# Protein abundance in mouse B16 melanoma cells [1-372 of 5592]

B16 is a mouse melanoma line, derived from pigment-producing melanocytes, that is widely used to test anticancer drugs in mice. Whole-cell protein was measured across cultures given vehicle or compounds that block thioredoxin reductase, the enzyme that keeps thioredoxin reduced and so supports the cell's antioxidant defences. These included auranofin and two newer, more selective inhibitors of the cytosolic enzyme Txnrd1, each used at a dose that halves cell growth. The conditions are pooled here to give a general picture of what these cells contain.

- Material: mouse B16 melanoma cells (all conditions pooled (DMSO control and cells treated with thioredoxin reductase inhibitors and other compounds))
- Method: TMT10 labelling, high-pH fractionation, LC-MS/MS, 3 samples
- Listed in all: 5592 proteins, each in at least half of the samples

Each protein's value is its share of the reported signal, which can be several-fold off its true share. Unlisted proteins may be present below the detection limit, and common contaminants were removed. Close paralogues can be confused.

Cytoplasmic dynein 1 heavy chain 1 (Dync1h1) [Q9JHU4]: 0.46%; Heat shock cognate 71 kDa protein (Hspa8) [P63017]: 0.35%; Alpha-enolase (Eno1) [P17182]: 0.34%; Heat shock protein HSP 90-beta (Hsp90ab1) [P11499]: 0.34%; Glyceraldehyde-3-phosphate dehydrogenase (Gapdh) [P16858]: 0.33%; Pyruvate kinase PKM (Pkm) [P52480]: 0.32%; Elongation factor 1-alpha 1 (Eef1a1) [P10126]: 0.31%; Elongation factor 2 (Eef2) [P58252]: 0.29%; Actin, cytoplasmic 1 (Actb) [P60710]: 0.27%; Plectin (Plec) [Q9QXS1]: 0.25%; Clathrin heavy chain 1 (Cltc) [Q68FD5]: 0.25%.
Talin-1 (Tln1) [P26039]: 0.25%; Fatty acid synthase (Fasn) [P19096]: 0.25%; Phosphoglycerate kinase 1 (Pgk1) [P09411]: 0.24%; Myosin-9 (Myh9) [Q8VDD5]: 0.24%; Filamin-A (Flna) [Q8BTM8]: 0.24%; Spectrin alpha chain, non-erythrocytic 1 (Sptan1) [P16546]: 0.23%; Vimentin (Vim) [P20152]: 0.23%; Endoplasmin (Hsp90b1) [P08113]: 0.22%; 60 kDa heat shock protein, mitochondrial (Hspd1) [P63038]: 0.21%; Endoplasmic reticulum chaperone BiP (Hspa5) [P20029]: 0.21%; Heat shock 70 kDa protein 4 (Hspa4) [Q61316]: 0.2%.
Fructose-bisphosphate aldolase (Aldoa) [A6ZI44]: 0.2%; Nucleolin (Ncl) [P09405]: 0.2%; Bifunctional glutamate/proline--tRNA ligase (Eprs1) [Q8CGC7]: 0.19%; Heat shock protein HSP 90-alpha (Hsp90aa1) [P07901]: 0.19%; Spectrin beta chain, non-erythrocytic 1 (Sptbn1) [Q62261]: 0.18%; Tubulin alpha-1B chain (Tuba1b) [P05213]: 0.17%; Transitional endoplasmic reticulum ATPase (Vcp) [Q01853]: 0.17%; Histone H2B type 1-C/E/G (H2bc4/H2bc9/H2bc18/…) [Q6ZWY9]: 0.17%; Tubulin beta-4B chain (Tubb4b) [P68372]: 0.17%; Peroxiredoxin-1 (Prdx1) [P35700]: 0.16%; Peptidyl-prolyl cis-trans isomerase A (Ppia) [P17742]: 0.16%.
T-complex protein 1 subunit theta (Cct8) [P42932]: 0.16%; Protein disulfide-isomerase (P4hb) [P09103]: 0.16%; Unconventional myosin-Va (Myo5a) [Q99104]: 0.15%; Alanine--tRNA ligase, cytoplasmic (Aars1) [Q8BGQ7]: 0.15%; Stalled ribosome sensor GCN1 (Gcn1) [E9PVA8]: 0.15%; Alpha-actinin-4 (Actn4) [P57780]: 0.14%; L-lactate dehydrogenase A chain (Ldha) [P06151]: 0.14%; Protein disulfide-isomerase A3 (Pdia3) [P27773]: 0.14%; Calnexin (Canx) [P35564]: 0.14%; Protein disulfide-isomerase A4 (Pdia4) [P08003]: 0.14%; Stress-70 protein, mitochondrial (Hspa9) [P38647]: 0.14%.
Calreticulin (Calr) [P14211]: 0.14%; Glutathione S-transferase P 1 (Gstp1) [P19157]: 0.14%; Unconventional myosin-VIIa (Myo7a) [P97479]: 0.14%; Stress-induced-phosphoprotein 1 (Stip1) [Q60864]: 0.14%; Triosephosphate isomerase (Tpi1) [P17751]: 0.13%; Dystonin (Dst) [Q91ZU6]: 0.13%; Ras GTPase-activating-like protein IQGAP1 (Iqgap1) [Q9JKF1]: 0.13%; Glucose-6-phosphate isomerase (Gpi) [P06745]: 0.13%; Histone H1.3 (H1-3) [P43277]: 0.13%; Pre-mRNA-processing-splicing factor 8 (Prpf8) [Q99PV0]: 0.13%; Moesin (Msn) [P26041]: 0.13%.
14-3-3 protein epsilon (Ywhae) [P62259]: 0.13%; E3 ubiquitin-protein ligase UBR4 (Ubr4) [A2AN08]: 0.13%; Ribosome-binding protein 1 (Rrbp1) [Q99PL5]: 0.13%; Eukaryotic translation initiation factor 3 subunit A (Eif3a) [P23116]: 0.13%; MICOS complex subunit Mic60 (Immt) [Q8CAQ8]: 0.13%; Nucleoprotein TPR (Tpr) [Q7M739]: 0.13%; Polyadenylate-binding protein 1 (Pabpc1) [P29341]: 0.13%; Ubiquitin-like modifier-activating enzyme 1 (Uba1) [Q02053]: 0.13%; Sarcoplasmic/endoplasmic reticulum calcium ATPase 2 (Atp2a2) [O55143]: 0.12%; UDP-glucose:glycoprotein glucosyltransferase 1 (Uggt1) [Q6P5E4]: 0.12%; Vigilin (Hdlbp) [Q8VDJ3]: 0.12%.
U5 small nuclear ribonucleoprotein 200 kDa helicase (Snrnp200) [Q6P4T2]: 0.12%; T-complex protein 1 subunit epsilon (Cct5) [P80316]: 0.12%; Heterogeneous nuclear ribonucleoprotein U (Hnrnpu) [Q8VEK3]: 0.12%; Histone H4 (H4c1) [P62806]: 0.12%; Prelamin-A/C (Lmna) [P48678]: 0.12%; Annexin A5 (Anxa5) [P48036]: 0.12%; Eukaryotic translation initiation factor 4, gamma 1 (Eif4g1) [E9PVC5]: 0.12%; Eukaryotic initiation factor 4A-I (Eif4a1) [P60843]: 0.12%; Nesprin-2 (Syne2) [Q6ZWQ0]: 0.12%; Kinesin-1 heavy chain (Kif5b) [Q61768]: 0.12%; Coatomer subunit alpha (Copa) [Q8CIE6]: 0.12%.
ATP synthase F(1) complex subunit alpha, mitochondrial (Atp5f1a) [Q03265]: 0.12%; Peptidyl-prolyl cis-trans isomerase FKBP4 (Fkbp4) [P30416]: 0.12%; Sodium/potassium-transporting ATPase subunit alpha-1 (Atp1a1) [Q8VDN2]: 0.11%; ADP/ATP translocase 2 (Slc25a5) [P51881]: 0.11%; DNA topoisomerase 2-alpha (Top2a) [Q01320]: 0.11%; Leucine-rich PPR motif-containing protein, mitochondrial (Lrpprc) [Q6PB66]: 0.11%; Malate dehydrogenase, mitochondrial (Mdh2) [P08249]: 0.11%; Nucleolar RNA helicase 2 (Ddx21) [Q9JIK5]: 0.11%; E3 SUMO-protein ligase RanBP2 (Ranbp2) [Q9ERU9]: 0.11%; Chromodomain-helicase-DNA-binding protein 4 (Chd4) [Q6PDQ2]: 0.11%; ATP-citrate synthase (Acly) [Q3V117]: 0.11%.
T-complex protein 1 subunit gamma (Cct3) [P80318]: 0.11%; Cytoskeleton-associated protein 5 (Ckap5) [A2AGT5]: 0.11%; Structural maintenance of chromosomes protein 2 (Smc2) [Q8CG48]: 0.11%; Proliferation marker protein Ki-67 (Mki67) [E9PVX6]: 0.11%; Heterogeneous nuclear ribonucleoprotein M (Hnrnpm) [Q9D0E1]: 0.11%; IgE-binding protein (Iap) [P03975]: 0.11%; Staphylococcal nuclease domain-containing protein 1 (Snd1) [Q78PY7]: 0.11%; Serpin H1 (Serpinh1) [P19324]: 0.1%; Aconitate hydratase, mitochondrial (Aco2) [Q99KI0]: 0.1%; T-complex protein 1 subunit alpha (Tcp1) [P11983]: 0.1%; Nucleoside diphosphate kinase B (Nme2) [Q01768]: 0.1%.
Large ribosomal subunit protein uL3 (Rpl3) [P27659]: 0.1%; Tyrosine--tRNA ligase, cytoplasmic (Yars1) [Q91WQ3]: 0.1%; Myb-binding protein 1A (Mybbp1a) [Q7TPV4]: 0.1%; C-1-tetrahydrofolate synthase, cytoplasmic (Mthfd1) [Q922D8]: 0.1%; Glycine--tRNA ligase (Gars1) [Q9CZD3]: 0.1%; Large ribosomal subunit protein uL4 (Rpl4) [Q9D8E6]: 0.1%; Actin cross-linking family 7 (Macf1) [F7ACR9]: 0.099%; Leucine--tRNA ligase, cytoplasmic (Lars1) [Q8BMJ2]: 0.098%; Small ribosomal subunit protein uS3 (Rps3) [P62908]: 0.098%; Importin-5 (Ipo5) [Q8BKC5]: 0.098%; T-complex protein 1 subunit beta (Cct2) [P80314]: 0.098%.
Heat shock protein 105 kDa (Hsph1) [Q61699]: 0.097%; ATP synthase F(1) complex catalytic subunit beta, mitochondrial (Atp5f1b) [P56480]: 0.097%; Phosphoglycerate mutase 1 (Pgam1) [Q9DBJ1]: 0.097%; V-type proton ATPase catalytic subunit A (Atp6v1a) [P50516]: 0.096%; Monofunctional C1-tetrahydrofolate synthase, mitochondrial (Mthfd1l) [Q3V3R1]: 0.096%; T-complex protein 1 subunit eta (Cct7) [P80313]: 0.096%; Multifunctional protein CAD (Cad) [B2RQC6]: 0.095%; Trifunctional enzyme subunit alpha, mitochondrial (Hadha) [Q8BMS1]: 0.095%; Coatomer subunit beta' (Copb2) [O55029]: 0.094%; Heterogeneous nuclear ribonucleoproteins A2/B1 (Hnrnpa2b1) [O88569]: 0.094%; Small ribosomal subunit protein eS1 (Rps3a) [P97351]: 0.092%.
Cofilin-1 (Cfl1) [P18760]: 0.092%; Tripeptidyl-peptidase 2 (Tpp2) [Q64514]: 0.092%; Hypoxia up-regulated protein 1 (Hyou1) [Q9JKR6]: 0.091%; Nuclear mitotic apparatus protein 1 (Numa1) [E9Q7G0]: 0.091%; Nuclear pore complex protein Nup93 (Nup93) [Q8BJ71]: 0.091%; Vinculin (Vcl) [Q64727]: 0.091%; Proliferation-associated protein 2G4 (Pa2g4) [P50580]: 0.091%; UTP--glucose-1-phosphate uridylyltransferase (Ugp2) [Q91ZJ5]: 0.09%; ATP-dependent RNA helicase A (Dhx9) [E9QNN1]: 0.09%; AP-2 complex subunit beta (Ap2b1) [Q9DBG3]: 0.09%; Heterogeneous nuclear ribonucleoprotein L (Hnrnpl) [Q8R081]: 0.09%.
Kinectin (Ktn1) [Q61595]: 0.09%; 26S proteasome non-ATPase regulatory subunit 2 (Psmd2) [Q8VDM4]: 0.089%; Probable ATP-dependent RNA helicase DDX5 (Ddx5) [Q61656]: 0.089%; Leukotriene A-4 hydrolase (Lta4h) [P24527]: 0.089%; Cullin-associated NEDD8-dissociated protein 1 (Cand1) [Q6ZQ38]: 0.089%; T-complex protein 1 subunit delta (Cct4) [P80315]: 0.089%; Poly [ADP-ribose] polymerase (Parp1) [Q921K2]: 0.089%; Protein PRRC2C (Prrc2c) [Q3TLH4]: 0.088%; Ubiquitin carboxyl-terminal hydrolase 9X (Usp9x) [P70398]: 0.088%; Splicing factor 3B subunit 1 (Sf3b1) [Q99NB9]: 0.088%; Annexin (Anxa6) [F8WIT2]: 0.088%.
Isoleucine--tRNA ligase, cytoplasmic (Iars1) [Q8BU30]: 0.088%; Dolichyl-diphosphooligosaccharide--protein glycosyltransferase subunit 1 (Rpn1) [Q91YQ5]: 0.087%; Acetyl-CoA carboxylase 1 (Acaca) [Q5SWU9]: 0.087%; N-alpha-acetyltransferase 15, NatA auxiliary subunit (Naa15) [Q80UM3]: 0.086%; Small ribosomal subunit protein uS5 (Rps2) [P25444]: 0.086%; Large ribosomal subunit protein uL18 (Rpl5) [P47962]: 0.086%; ATP-dependent RNA helicase DDX3X (Ddx3x/D1Pas1) [Q62167]: 0.085%; Arginine--tRNA ligase, cytoplasmic (Rars1) [Q9D0I9]: 0.084%; Aspartate aminotransferase, cytoplasmic (Got1) [P05201]: 0.084%; T-complex protein 1 subunit zeta (Cct6a) [P80317]: 0.084%; Transferrin receptor protein 1 (Tfrc) [Q62351]: 0.083%.
Exportin-2 (Cse1l) [Q9ERK4]: 0.083%; 2-oxoglutarate dehydrogenase complex component E1 (Ogdh) [Q60597]: 0.083%; Insulin-degrading enzyme (Ide) [Q9JHR7]: 0.083%; Regulator of nonsense transcripts 1 (Upf1) [Q9EPU0]: 0.083%; 26S proteasome non-ATPase regulatory subunit 1 (Psmd1) [Q3TXS7]: 0.083%; Rab GDP dissociation inhibitor beta (Gdi2) [Q61598]: 0.082%; Small ribosomal subunit protein eS4 (Rps4x) [P62702]: 0.081%; Phosphoglucomutase-1 (Pgm1) [Q9D0F9]: 0.081%; Aspartate--tRNA ligase, cytoplasmic (Dars1) [Q922B2]: 0.081%; Elongation factor 1-gamma (Eef1g) [Q9D8N0]: 0.08%; 26S proteasome non-ATPase regulatory subunit 3 (Psmd3) [P14685]: 0.08%.
Transcriptional regulator ATRX (Atrx) [Q61687]: 0.08%; Valine--tRNA ligase (Vars1) [Q9Z1Q9]: 0.08%; Programmed cell death 6-interacting protein (Pdcd6ip) [Q9WU78]: 0.08%; Protein flightless-1 homolog (Flii) [Q9JJ28]: 0.08%; DnaJ heat shock protein family (Hsp40) member C13 (Dnajc13) [G3X922]: 0.079%; D-3-phosphoglycerate dehydrogenase (Phgdh) [Q61753]: 0.079%; Lupus La protein homolog (Ssb) [P32067]: 0.079%; Structural maintenance of chromosomes protein 1A (Smc1a) [Q9CU62]: 0.079%; Filamin-B (Flnb) [Q80X90]: 0.079%; Importin subunit beta-1 (Kpnb1) [P70168]: 0.079%; Nucleophosmin (Npm1) [Q61937]: 0.078%.
Mitochondrial 10-formyltetrahydrofolate dehydrogenase (Aldh1l2) [Q8K009]: 0.078%; Eukaryotic translation initiation factor 2 subunit 2 (Eif2s2) [Q99L45]: 0.078%; Structural maintenance of chromosomes flexible hinge domain-containing protein 1 (Smchd1) [Q6P5D8]: 0.078%; Coatomer subunit beta (Copb1) [Q9JIF7]: 0.077%; Glucose-6-phosphate 1-dehydrogenase X (G6pdx) [Q00612]: 0.077%; Transketolase (Tkt) [P40142]: 0.077%; Splicing factor 3B subunit 3 (Sf3b3) [Q921M3]: 0.077%; Proteasome adapter and scaffold protein ECM29 (Ecpas) [Q6PDI5]: 0.077%; DNA replication licensing factor MCM3 (Mcm3) [P25206]: 0.077%; Microtubule-associated protein 4 (Map4) [P27546]: 0.077%; Heterogeneous nuclear ribonucleoprotein A3 (Hnrnpa3) [Q8BG05]: 0.076%.
6-phosphogluconate dehydrogenase, decarboxylating (Pgd) [Q9DCD0]: 0.076%; Cold shock domain-containing protein E1 (Csde1) [Q91W50]: 0.076%; Glutamine--fructose-6-phosphate aminotransferase [isomerizing] 1 (Gfpt1) [P47856]: 0.075%; Structural maintenance of chromosomes protein 3 (Smc3) [Q9CW03]: 0.075%; Heterogeneous nuclear ribonucleoprotein A/B (Hnrnpab) [Q99020]: 0.075%; Cation-independent mannose-6-phosphate receptor (Igf2r) [Q07113]: 0.075%; Succinyl-CoA:3-ketoacid coenzyme A transferase 1, mitochondrial (Oxct1) [Q9D0K2]: 0.075%; Profilin-1 (Pfn1) [P62962]: 0.075%; Cysteine--tRNA ligase, cytoplasmic (Cars1) [Q9ER72]: 0.075%; KxDL motif-containing protein 1 (Kxd1) [E9Q4P0]: 0.075%; Electrogenic aspartate/glutamate antiporter SLC25A13, mitochondrial (Slc25a13) [Q9QXX4]: 0.075%.
Lamin-B1 (Lmnb1) [P14733]: 0.074%; Golgin B1 (Golgb1) [E9QAH1]: 0.074%; Eukaryotic translation initiation factor 3 subunit B (Eif3b) [Q8JZQ9]: 0.074%; Lon protease homolog, mitochondrial (Lonp1) [Q8CGK3]: 0.074%; DNA replication licensing factor MCM5 (Mcm5) [P49718]: 0.074%; Vesicle-fusing ATPase (Nsf) [P46460]: 0.074%; Bifunctional purine biosynthesis protein ATIC (Atic) [Q9CWJ9]: 0.074%; Nardilysin (Nrdc) [Q8BHG1]: 0.074%; Aspartate aminotransferase, mitochondrial (Got2) [P05202]: 0.073%; Small ribosomal subunit protein RACK1 (Rack1) [P68040]: 0.073%; Rho-associated protein kinase 2 (Rock2) [P70336]: 0.073%.
RNA-splicing ligase RtcB homolog (Rtcb) [Q99LF4]: 0.073%; Serine--tRNA ligase, cytoplasmic (Sars1) [Q8C483]: 0.073%; Galectin-1 (Lgals1) [P16045]: 0.073%; Structural maintenance of chromosomes protein 4 (Smc4) [Q8CG47]: 0.072%; Transport and Golgi organization protein 1 homolog (Mia3) [Q8BI84]: 0.072%; Serine/threonine-protein kinase MRCK beta (Cdc42bpb) [Q7TT50]: 0.072%; Large ribosomal subunit protein uL30 (Rpl7) [P14148]: 0.072%; Prolyl endopeptidase (Prep) [Q9QUR6]: 0.072%; Peptidyl-prolyl cis-trans isomerase D (Ppid) [Q9CR16]: 0.072%; Threonine--tRNA ligase 1, cytoplasmic (Tars1) [Q9D0R2]: 0.071%; Annexin A2 (Anxa2) [P07356]: 0.071%.
Proliferating cell nuclear antigen (Pcna) [P17918]: 0.071%; Nck-associated protein 1 (Nckap1) [P28660]: 0.071%; Golgi apparatus protein 1 (Glg1) [Q61543]: 0.071%; Isocitrate dehydrogenase [NADP] cytoplasmic (Idh1) [O88844]: 0.07%; AP-2 complex subunit alpha-1 (Ap2a1) [P17426]: 0.07%; Probable ATP-dependent RNA helicase DDX46 (Ddx46) [Q569Z5]: 0.07%; Transaldolase (Taldo1) [Q93092]: 0.07%; Vacuolar protein sorting-associated protein 35 (Vps35) [Q9EQH3]: 0.07%; Aldehyde dehydrogenase, mitochondrial (Aldh2) [P47738]: 0.07%; DNA damage-binding protein 1 (Ddb1) [Q3U1J4]: 0.07%; UDP-N-acetylhexosamine pyrophosphorylase-like protein 1 (Uap1l1) [Q3TW96]: 0.07%.
Exportin-1 (Xpo1) [Q6P5F9]: 0.069%; Kinesin light chain 1 (Klc1) [O88447]: 0.069%; Presequence protease, mitochondrial (Pitrm1) [Q8K411]: 0.069%; Adenosylhomocysteinase (Ahcy) [P50247]: 0.068%; Isocitrate dehydrogenase [NADP], mitochondrial (Idh2) [P54071]: 0.068%; ATP-dependent RNA helicase DDX1 (Ddx1) [Q91VR5]: 0.068%; Hexokinase-2 (Hk2) [O08528]: 0.067%; ATP-dependent RNA helicase DHX15 (Dhx15) [O35286]: 0.067%; Elongation factor 1-delta (Eef1d) [P57776]: 0.067%; Nucleoporin 205 (Nup205) [B9EJ54]: 0.067%; Non-selective voltage-gated ion channel VDAC1 (Vdac1) [Q60932]: 0.067%.
Aldo-keto reductase family 1 member B1 (Akr1b1) [P45376]: 0.067%; ATP-binding cassette sub-family F member 2 (Abcf2) [Q99LE6]: 0.067%; Large ribosomal subunit protein eL6 (Rpl6) [P47911]: 0.067%; Serine hydroxymethyltransferase, mitochondrial (Shmt2) [Q9CZN7]: 0.067%; SWI/SNF-related matrix-associated actin-dependent regulator of chromatin subfamily A member 5 (Smarca5) [Q91ZW3]: 0.067%; Cullin-1 (Cul1) [Q9WTX6]: 0.066%; Histone H3.2 (H3c2) [P84228]: 0.066%; 14-3-3 protein zeta/delta (Ywhaz) [P63101]: 0.066%; Ubiquitin carboxyl-terminal hydrolase 5 (Usp5) [P56399]: 0.066%; Glyoxalase domain-containing protein 4 (Glod4) [Q9CPV4]: 0.066%; DNA topoisomerase 1 (Top1) [Q04750]: 0.066%.
Far upstream element-binding protein 2 (Khsrp) [Q3U0V1]: 0.066%; Obg-like ATPase 1 (Ola1) [Q9CZ30]: 0.066%; Cytoplasmic FMR1-interacting protein 1 (Cyfip1) [Q7TMB8]: 0.066%; Signal recognition particle subunit SRP72 (Srp72) [F8VQC1]: 0.065%; Puromycin-sensitive aminopeptidase (Npepps) [Q11011]: 0.065%; 26S proteasome regulatory subunit 6A (Psmc3) [O88685]: 0.065%; V-type proton ATPase subunit C 1 (Atp6v1c1) [Q9Z1G3]: 0.065%; FACT complex subunit SPT16 (Supt16h) [Q920B9]: 0.065%; Nuclear migration protein nudC (Nudc) [O35685]: 0.065%; Hexokinase-1 (Hk1) [P17710]: 0.065%; Sorting nexin-1 (Snx1) [Q9WV80]: 0.065%.
Septin-9 (Septin9) [Q80UG5]: 0.064%; Eukaryotic translation initiation factor 3 subunit C (Eif3c) [Q8R1B4]: 0.064%; Lysine--tRNA ligase (Kars1) [Q99MN1]: 0.064%; 26S proteasome regulatory subunit 8 (Psmc5) [P62196]: 0.064%; Coatomer subunit delta (Arcn1) [Q5XJY5]: 0.064%; General transcription factor II-I (Gtf2i) [Q9ESZ8]: 0.064%; Poly(rC)-binding protein 1 (Pcbp1) [P60335]: 0.063%; Heterogeneous nuclear ribonucleoprotein K (Hnrnpk) [B2M1R6]: 0.063%; Malate dehydrogenase, cytoplasmic (Mdh1) [P14152]: 0.063%; V-type proton ATPase subunit B, brain isoform (Atp6v1b2) [P62814]: 0.063%; Eukaryotic peptide chain release factor subunit 1 (Etf1) [Q8BWY3]: 0.063%.
Cytoplasmic dynein 1 light intermediate chain 1 (Dync1li1) [Q8R1Q8]: 0.063%; Serine/threonine-protein phosphatase 2A 65 kDa regulatory subunit A alpha isoform (Ppp2r1a) [Q76MZ3]: 0.062%; Dihydrolipoyl dehydrogenase, mitochondrial (Dld) [O08749]: 0.062%; Succinate--CoA ligase [GDP-forming] subunit beta, mitochondrial (Suclg2) [Q9Z2I8]: 0.062%; Dynactin subunit 1 (Dctn1) [O08788]: 0.062%; AP-3 complex subunit beta-1 (Ap3b1) [Q9Z1T1]: 0.062%; Succinate dehydrogenase [ubiquinone] flavoprotein subunit, mitochondrial (Sdha) [Q8K2B3]: 0.062%; NAD(P) transhydrogenase, mitochondrial (Nnt) [Q61941]: 0.062%; Trifunctional purine biosynthetic protein adenosine-3 (Gart) [Q64737]: 0.062%; DNA-directed RNA polymerase II subunit RPB1 (Polr2a) [P08775]: 0.062%; Adenylyl cyclase-associated protein 1 (Cap1) [P40124]: 0.062%.
Condensin complex subunit 1 (Ncapd2) [Q8K2Z4]: 0.062%; Radixin (Rdx) [P26043]: 0.062%; AP-3 complex subunit delta-1 (Ap3d1) [O54774]: 0.062%; Eukaryotic translation initiation factor 2 subunit 1 (Eif2s1) [Q6ZWX6]: 0.062%; Eukaryotic peptide chain release factor GTP-binding subunit ERF3A (Gspt1) [Q8R050]: 0.062%; CCR4-NOT transcription complex subunit 1 (Cnot1) [Q6ZQ08]: 0.061%; Protein RCC2 (Rcc2) [Q8BK67]: 0.061%; Coatomer subunit gamma-1 (Copg1) [Q9QZE5]: 0.061%; Band 4.1-like protein 2 (Epb41l2) [O70318]: 0.061%; SUMO-activating enzyme subunit 2 (Uba2) [Q9Z1F9]: 0.061%; ATP-binding cassette sub-family F member 1 (Abcf1) [Q6P542]: 0.061%.
DNA replication licensing factor MCM4 (Mcm4) [P49717]: 0.061%; CAP-GLY domain containing linker protein 1 (Clip1) [F8WIA1]: 0.061%; DNA replication licensing factor MCM6 (Mcm6) [P97311]: 0.061%; DNA replication licensing factor MCM2 (Mcm2) [P97310]: 0.061%; DNA topoisomerase 2-beta (Top2b) [Q64511]: 0.06%; Tryptophan--tRNA ligase, cytoplasmic (Wars1) [P32921]: 0.06%; Xaa-Pro aminopeptidase 1 (Xpnpep1) [Q6P1B1]: 0.06%; Tectonin beta-propeller repeat-containing protein 1 (Tecpr1) [Q80VP0]: 0.06%; 116 kDa U5 small nuclear ribonucleoprotein component (Eftud2) [O08810]: 0.06%; Peptidyl-prolyl cis-trans isomerase B (Ppib) [P24369]: 0.06%; Dual E2 ubiquitin-conjugating enzyme/E3 ubiquitin-protein ligase BIRC6 (Birc6) [S4R1L5]: 0.06%.
Protein disulfide-isomerase A6 (Pdia6) [Q922R8]: 0.06%; RNA-binding protein 28 (Rbm28) [Q8CGC6]: 0.059%; 26S proteasome regulatory subunit 7 (Psmc2) [P46471]: 0.059%; Eukaryotic translation initiation factor 4 gamma 2 (Eif4g2) [G3XA17]: 0.059%; Phospholipase A-2-activating protein (Plaa) [P27612]: 0.059%; Small ribosomal subunit protein eS19 (Rps19) [Q9CZX8]: 0.059%; STE20-like serine/threonine-protein kinase (Slk) [O54988]: 0.059%; Signal recognition particle subunit SRP54 (Srp54) [P14576]: 0.059%; 26S proteasome non-ATPase regulatory subunit 12 (Psmd12) [Q9D8W5]: 0.059%; Small ribosomal subunit protein uS4 (Rps9) [Q6ZWN5]: 0.059%; Epidermal growth factor receptor kinase substrate 8 (Eps8) [Q08509]: 0.059%.
Sorting nexin-5 (Snx5) [Q9D8U8]: 0.059%; Eukaryotic translation initiation factor 5B (Eif5b) [Q05D44]: 0.059%; WD repeat-containing protein 1 (Wdr1) [O88342]: 0.059%; 26S proteasome non-ATPase regulatory subunit 11 (Psmd11) [Q8BG32]: 0.058%; 10 kDa heat shock protein, mitochondrial (Hspe1) [Q64433]: 0.058%; Exosome RNA helicase MTR4 (Mtrex) [Q9CZU3]: 0.058%; ERO1-like protein alpha (Ero1a) [Q8R180]: 0.058%; Dihydropyrimidinase-related protein 2 (Dpysl2) [O08553]: 0.058%; Heterogeneous nuclear ribonucleoprotein Q (Syncrip) [Q7TMK9]: 0.058%; 26S proteasome non-ATPase regulatory subunit 6 (Psmd6) [Q99JI4]: 0.058%; Src substrate cortactin (Cttn) [Q60598]: 0.058%.
Calcyclin-binding protein (Cacybp) [Q9CXW3]: 0.058%; Rho GDP-dissociation inhibitor 1 (Arhgdia) [Q99PT1]: 0.057%; Large ribosomal subunit protein eL24 (Rpl24) [Q8BP67]: 0.057%; Histone H2A type 2-A (Hist2h2aa1/H2ac20) [Q6GSS7]: 0.057%; Exportin-5 (Xpo5) [Q924C1]: 0.057%; Heterogeneous nuclear ribonucleoproteins C1/C2 (Hnrnpc) [Q9Z204]: 0.057%; Afadin (Afdn) [E9Q852]: 0.057%; Splicing factor, proline- and glutamine-rich (Sfpq) [Q8VIJ6]: 0.057%; 14-3-3 protein gamma (Ywhag) [P61982]: 0.057%; Utrophin (Utrn) [E9Q6R7]: 0.057%; Transcription intermediary factor 1-beta (Trim28) [Q62318]: 0.057%.
Protein transport protein Sec31A (Sec31a) [Q3UPL0]: 0.057%; Large ribosomal subunit protein eL8 (Rpl7a) [P12970]: 0.057%; Peroxiredoxin-6 (Prdx6) [O08709]: 0.057%; Heterogeneous nuclear ribonucleoprotein Q (Hnrnpr) [Q8VHM5]: 0.057%; Actin-related protein 3 (Actr3) [Q99JY9]: 0.057%; SEC23-interacting protein (Sec23ip) [Q6NZC7]: 0.057%; Plastin-3 (Pls3) [Q99K51]: 0.057%; Tyrosine-protein kinase BAZ1B (Baz1b) [Q9Z277]: 0.057%; Elongation factor Tu, mitochondrial (Tufm) [Q8BFR5]: 0.057%; General vesicular transport factor p115 (Uso1) [Q9Z1Z0]: 0.057%; BOS complex subunit NOMO1 (Nomo1) [Q6GQT9]: 0.056%.
Disco-interacting protein 2 homolog B (Dip2b) [Q3UH60]: 0.056%; GMP synthase [glutamine-hydrolyzing] (Gmps) [Q3THK7]: 0.056%; Eukaryotic translation initiation factor 3 subunit L (Eif3l) [Q8QZY1]: 0.056%; Aldo-keto reductase family 1 member A1 (Akr1a1) [Q9JII6]: 0.056%; E3 ubiquitin-protein ligase NEDD4 (Nedd4) [P46935]: 0.056%; Polypyrimidine tract-binding protein 1 (Ptbp1) [P17225]: 0.056%; Ribosomal protein S6 kinase alpha-3 (Rps6ka3) [P18654]: 0.056%; Early endosome antigen 1 (Eea1) [Q8BL66]: 0.056%; Small ribosomal subunit protein eS8 (Rps8) [P62242]: 0.056%; Unconventional myosin-VI (Myo6) [E9Q175]: 0.056%; Tropomyosin 1, alpha (Tpm1) [F8WID5]: 0.056%.
ATP-dependent 6-phosphofructokinase, platelet type (Pfkp) [Q9WUA3]: 0.056%; GTP-binding nuclear protein Ran (Ran) [P62827]: 0.055%; B-cell receptor-associated protein 31 (Bcap31) [Q61335]: 0.055%; Heterogeneous nuclear ribonucleoprotein A1 (Hnrnpa1) [P49312]: 0.055%; Small ribosomal subunit protein uS7 (Rps5) [P97461]: 0.055%; NADPH--cytochrome P450 reductase (Por) [P37040]: 0.055%; Ras-related protein Rab-7a (Rab7a) [P51150]: 0.055%; Bleomycin hydrolase (Blmh) [Q8R016]: 0.055%; RuvB-like 2 (Ruvbl2) [Q9WTM5]: 0.055%.

Glycolytic enzymes, chaperones, translation factors and large cytoskeletal proteins lead the list, as expected for a fast-growing cultured line. Unconventional myosins Va and VIIa rank unusually high. Both help move melanosomes, the pigment granules of melanocytes, which fits the melanoma origin of these cells.